Ccdc146 – Coiled-coil domain-containing protein 146 in Mus musculus [E9Q9F7]

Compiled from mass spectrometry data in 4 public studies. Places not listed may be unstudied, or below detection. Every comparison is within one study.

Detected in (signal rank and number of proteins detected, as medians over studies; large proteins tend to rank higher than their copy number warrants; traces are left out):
- sperm  rank 2200 of 4600 (2 studies, 2200 to 2300)
- lung fibroblasts  rank 4400 of 7100 (1 study)
- embryonic fibroblasts  rank 4600 of 7700 (1 study)

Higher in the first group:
- 450 mOsm/l medium vs 350 mOsm/l control, both at 37 °C — quiescent primary lung fibroblasts from mice, grown to confluence in culture — 1.3x (n=2)